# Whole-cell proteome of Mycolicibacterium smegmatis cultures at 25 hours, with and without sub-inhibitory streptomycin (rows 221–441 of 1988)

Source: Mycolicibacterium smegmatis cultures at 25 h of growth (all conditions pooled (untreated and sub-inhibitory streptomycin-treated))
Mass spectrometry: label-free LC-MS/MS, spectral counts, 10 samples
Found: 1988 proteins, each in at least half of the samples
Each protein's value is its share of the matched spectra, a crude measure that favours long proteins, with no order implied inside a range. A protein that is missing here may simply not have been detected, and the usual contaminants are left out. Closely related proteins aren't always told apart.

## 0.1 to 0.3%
gcvT glycine cleavage system T protein
leuA 2-isopropylmalate synthase
MSMEG_0372 Oxidoreductase, short chain dehydrogenase/reductase family protein
MSMEG_0643 extracellular solute-binding protein, family protein 5, putative
MSMEG_0913 methoxy mycolic acid synthase 1
MSMEG_4313 glyoxalase/bleomycin resistance protein/dioxygenase
MSMEG_4535 Trehalase
MSMEG_4700 ABC-transporter protein, ATP binding component
MSMEG_5328 dUTPase
MSMEG_5684 phosphoserine aminotransferase, putative
MSMEG_6008 acetyl-CoA acetyltransferase
MSMEG_6286 Putative aminotransferase MSMEG_6286/MSMEI_6121
pstS phosphate ABC transporter, phosphate-binding protein PstS
rpsE Small ribosomal subunit protein uS5
rpsP Small ribosomal subunit protein bS16
sdhB succinate dehydrogenase, iron-sulfur protein
thpA D-threitol-binding protein
xylB xylulokinase

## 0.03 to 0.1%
7-dimethyl-8-ribityllumazine
add adenosine deaminase
alaS Alanine--tRNA ligase
argJ arginine biosynthesis bifunctional protein ArgJ
aroA 3-phosphoshikimate 1-carboxyvinyltransferase
aroC Chorismate synthase
atpC ATP synthase epsilon chain
atpFH ATP synthase subunit b-delta
atpG ATP synthase gamma chain
bfr bacterioferritin
bpa Bacterial proteasome activator
carD RNA polymerase-binding transcription factor CarD
cysS Cysteine--tRNA ligase
dapA dihydrodipicolinate synthase
dapD 2,3,4,5-tetrahydropyridine-2,6-dicarboxylate N-succinyltransferase
dps DNA protection during starvation protein
eda 2-dehydro-3-deoxyphosphogluconate aldolase/4-hydroxy-2-oxoglutarate aldolase
ehuB ectoine/hydroxyectoine ABC transporter solute-binding protein
esxB ESAT-6-like protein EsxB
ffh signal recognition particle protein
ftsZ cell division protein FtsZ
gcvH Glycine cleavage system H protein
glf UDP-galactopyranose mutase
glgX glycogen debranching enzyme GlgX
gyrA DNA gyrase subunit A
hemL Glutamate-1-semialdehyde 2,1-aminomutase
hisD histidinol dehydrogenase
hisG ATP phosphoribosyltransferase
ilvB acetolactate synthase, large subunit, biosynthetic type
ispG 4-hydroxy-3-methylbut-2-en-1-yl diphosphate synthase
leuB 3-isopropylmalate dehydrogenase
leuD 3-isopropylmalate dehydratase, small subunit
lysS lysyl-tRNA synthetase
mabA 3-oxoacyl-[acyl-carrier-protein] reductase MabA
mak Maltokinase
manA mannose-6-phosphate isomerase, class I
mce methylmalonyl-CoA epimerase
menB 1,4-dihydroxy-2-naphthoyl-CoA synthase
metE 5-methyltetrahydropteroyltriglutamate-- homocysteine S-methyltransferase
metG methionyl-tRNA synthetase
metH methionine synthase
mmsA methylmalonate-semialdehyde dehydrogenase
mpa Proteasome-associated ATPase
MSMEG_0002 6-phosphogluconate dehydrogenase, decarboxylating
MSMEG_0067 CobQ/CobB/MinD/ParA nucleotide binding domain-containing protein
MSMEG_0071 ESX-1 secretion-associated protein EspK
MSMEG_0108 acyl-CoA dehydrogenase
MSMEG_0127 Oxidoreductase, zinc-binding dehydrogenase family protein
MSMEG_0233 lipoprotein Lpps
MSMEG_0239 O-acetylhomoserine/O-acetylserine sulfhydrylase
MSMEG_0386 NAD dependent epimerase/dehydratase family protein
MSMEG_0422 Transferase
MSMEG_0559 conserved domain protein
MSMEG_0603 putative acyl-CoA dehydrogenase
MSMEG_0692 Molecular chaperone
MSMEG_0754 DUF3151 domain-containing protein
MSMEG_0859 transcriptional regulator, TetR family protein
MSMEG_0877 dihydrodipicolinate synthase
MSMEG_0912 3-hydroxybutyryl-CoA dehydrogenase
MSMEG_1010 Transcriptional regulator, TetR family protein
MSMEG_1046 ABC-type molybdenum transport system, ATPase component
MSMEG_1133 bifunctional short chain isoprenyl diphosphate synthase
MSMEG_1165 Nucleotide-binding protein MSMEG_1165
MSMEG_1265 Uncharacterized protein
MSMEG_1285 tetratricopeptide repeat family protein
MSMEG_1345 transcription antitermination protein NusG
MSMEG_1513 Luciferase-like domain-containing protein
MSMEG_1517 spfh domain/band 7 family protein, putative
MSMEG_1547 glycerol dehydratase large subunit
MSMEG_1610 glutamine-hydrolyzing GMP synthase
MSMEG_1680 Fimbrial assembly protein FimA
MSMEG_1821 acyl-CoA dehydrogenase
MSMEG_1930 DEAD/DEAH box helicase
MSMEG_1950 CsbD family protein
MSMEG_1957 Hydrolase
MSMEG_2080 putative acyl-CoA dehydrogenase
MSMEG_2092 D-aminopeptidase
MSMEG_2136
MSMEG_2280 pyruvate dehydrogenase
MSMEG_2365 glutamyl-tRNA(Gln) amidotransferase subunit A
MSMEG_2381 Peptidase S9 prolyl oligopeptidase catalytic domain-containing protein
MSMEG_2611 pyridine nucleotide-disulphide oxidoreductase family protein
MSMEG_2669 Hydrolase
MSMEG_2739 LGFP repeat protein
MSMEG_2941 NAD dependent epimerase/dehydratase family protein
MSMEG_3004 Deazaflavin-dependent nitroreductase family protein
MSMEG_3044 dihydroorotase
MSMEG_3058 Lipoprotein
MSMEG_3059 Esterase
MSMEG_3072 riboflavin biosynthesis protein ribAB
MSMEG_3125 cysteine desulfurase
MSMEG_3147
MSMEG_3209 bifunctional HisA/TrpF protein
MSMEG_3246 response regulator
MSMEG_3493 putative secreted protein
MSMEG_3619 short chain dehydrogenase
MSMEG_3674 PASTA domain-containing protein
MSMEG_3795 Recombinase RecA
MSMEG_3810 Hydrolase
MSMEG_3829 Esterase
MSMEG_3881 proline dipeptidase
MSMEG_4193 phosphoglycerate mutase family protein
MSMEG_4200 peptidase M20
MSMEG_4254 AMP-binding enzyme
MSMEG_4281 cytosol aminopeptidase
MSMEG_4295 Hydrolase, alpha/beta fold family protein
MSMEG_4301 acyl-CoA synthase
MSMEG_4329 propionyl-CoA carboxylase beta chain
MSMEG_4463 CalR5 protein
MSMEG_4464 modulator of DNA gyrase
MSMEG_4476 Uncharacterized protein
MSMEG_4633 peptidase S9, prolyl oligopeptidase
MSMEG_4684 ribose 5-phosphate isomerase
MSMEG_4917 tetratricopeptide repeat domain protein
MSMEG_4971 oxidoreductase
MSMEG_4985 carbonic anhydrase
MSMEG_5037 Oxidoreductase, FAD-binding
MSMEG_5070 Trypsin
MSMEG_5121 Aminotransferase
MSMEG_5182 2-Nitropropane dioxygenase
MSMEG_5183 3-Hydroxyacyl-CoA dehydrogenase
MSMEG_5196 fasciclin domain protein
MSMEG_5197 long-chain specific acyl-CoA dehydrogenase
MSMEG_5198 carnitinyl-CoA dehydratase
MSMEG_5211 aminotransferase class-III
MSMEG_5248 acyl-[ACP] desaturase
MSMEG_5265 putative cystathionine gamma-synthase
MSMEG_5486 peptidase S1 and S6, chymotrypsin/Hap
MSMEG_5512 magnesium chelatase
MSMEG_5639 enoyl-CoA hydratase
MSMEG_5734 alpha-methylacyl-CoA racemase
MSMEG_5773 fatty acid desaturase
MSMEG_5828 aspartyl aminopeptidase
MSMEG_5837 glutathione peroxidase family protein
MSMEG_5839 protease 2
MSMEG_5866 alcohol dehydrogenase B
MSMEG_5940 2-keto-4-pentenoate hydratase
MSMEG_5943 putative peroxisomal multifunctional enzyme type 2
MSMEG_6086 antibiotic biosynthesis monooxygenase domain protein
MSMEG_6127 anti-anti-sigma factor
MSMEG_6189 transcriptional regulator, Crp/Fnr family protein
MSMEG_6192 DUF4177 domain-containing protein
MSMEG_6235 thiopurine S-methyltransferase (tpmt) superfamily protein
MSMEG_6257 asparate kinase, monofunctional class
MSMEG_6353 Delta3,5-delta2,4-dienoyl-CoA isomerase
MSMEG_6363 cysteine desulfurase family protein
MSMEG_6410 Putative Rieske 2Fe-2S iron-sulfur protein MSMEG_6410/MSMEI_6242
MSMEG_6458 glutamate synthase, small subunit
MSMEG_6512 acyl-CoA dehydrogenase domain protein
MSMEG_6520 orotate phosphoribosyltransferase
MSMEG_6565 N-acetyltransferase domain-containing protein
MSMEG_6584 acyl-CoA dehydrogenase
MSMEG_6595 secreted protein
MSMEG_6596 5,10-methylenetetrahydrofolate reductase
MSMEG_6740 1-aminocyclopropane-1-carboxylate deaminase
MSMEG_6804 sugar ABC transporter substrate-binding protein
MSMEG_6938 ParB-like partition proteins
msrB methionine-R-sulfoxide reductase
opcA OpcA protein
orB alpha oxoglutarate ferredoxin oxidoreductase, beta subunit
pheS phenylalanyl-tRNA synthetase, alpha subunit
pncB putative nicotinate phosphoribosyltransferase
ppa inorganic pyrophosphatase
prcA Proteasome subunit alpha
prfA peptide chain release factor 1
proA Gamma-glutamyl phosphate reductase
proC pyrroline-5-carboxylate reductase
pup Prokaryotic ubiquitin-like protein Pup
purB adenylosuccinate lyase
purD phosphoribosylamine--glycine ligase
purK phosphoribosylaminoimidazole carboxylase, ATPase subunit
purL phosphoribosylformylglycinamidine synthase II
rbpA RNA polymerase-binding protein RbpA
rmlD dTDP-4-dehydrorhamnose reductase
rplE Large ribosomal subunit protein uL5
rplK Large ribosomal subunit protein uL11
rplO ribosomal protein L15
rplT Large ribosomal subunit protein bL20
rplU Large ribosomal subunit protein bL21
rplV Large ribosomal subunit protein uL22
rpsD Small ribosomal subunit protein uS4
rpsF Small ribosomal subunit protein bS6
rpsG Small ribosomal subunit protein uS7
rpsH Small ribosomal subunit protein uS8
rpsJ Small ribosomal subunit protein uS10
rpsO Small ribosomal subunit protein uS15
serA D-3-phosphoglycerate dehydrogenase
serS Serine--tRNA ligase
sigH ECF RNA polymerase sigma factor SigH
sufB FeS assembly protein SufB
sufD FeS assembly protein SufD
thiC thiamine biosynthesis protein ThiC
thiD phosphomethylpyrimidine kinase
thpD ectoine hydroxylase
trpC Indole-3-glycerol phosphate synthase
trpE Anthranilate synthase component 1
trpS tryptophanyl-tRNA synthetase
trx thioredoxin
ureC Urease subunit alpha
valS valyl-tRNA synthetase
xylA xylose isomerase
ychF GTP-binding protein YchF
zwf glucose-6-phosphate 1-dehydrogenase